# Guanine nucleotide binding protein (G protein), alpha 13b (gna13b), Danio rerio [A4FVJ5]

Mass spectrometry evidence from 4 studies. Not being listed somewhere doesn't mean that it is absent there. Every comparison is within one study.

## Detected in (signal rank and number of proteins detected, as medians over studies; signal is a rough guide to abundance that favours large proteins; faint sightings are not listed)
• larva  #540 of 6000 (1 study)
• sperm  #1300 of 4700 (1 study)
• larval trunk  #3200 of 5700 (1 study)
• PAC2 cells  #3500 of 6400 (1 study)